At3g02710 (ARM repeat superfamily protein) in Arabidopsis thaliana [AT3G02710]

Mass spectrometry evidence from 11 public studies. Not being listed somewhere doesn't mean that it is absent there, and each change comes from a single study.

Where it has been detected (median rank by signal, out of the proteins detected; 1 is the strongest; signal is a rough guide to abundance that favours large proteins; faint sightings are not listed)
- seed | rank 1700 of 7800 (1 study)
- root | rank 1900 of 7600 (3 studies, 1600 to 2200)
- mature pollen | rank 1800 of 3700 (1 study)
- seedling | rank 2800 of 6000 (2 studies, 2000 to 3600)
- whole plant | rank 3200 of 7700 (2 studies, 2400 to 4100)
- cell suspension culture | rank 3200 of 4800 (1 study)

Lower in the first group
- nitrogen starvation vs control with nitrogen — Arabidopsis thaliana Col-0 plants — 1.6-fold (n=4)
- nitrogen starvation vs control with nitrogen, in atg5 knockout — Arabidopsis thaliana plants — 1.9-fold (n=4)
- carbon starvation vs control with carbon, in atg7 knockout — Arabidopsis thaliana plants — 7-fold (n=4)
- nitrogen starvation vs control with nitrogen, in atg7 knockout — Arabidopsis thaliana plants — 1.6-fold (n=4); this study has 2 more such comparisons

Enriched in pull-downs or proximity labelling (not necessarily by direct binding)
- ACINUS-VENUS-TurboID pull-down vs YFP-TurboID control pull-down — anti-GFP pull-downs from nucleus-enriched extracts of 10-day-old Arabidopsis thaliana seedlings — quantified only in ACINUS bait (n=3)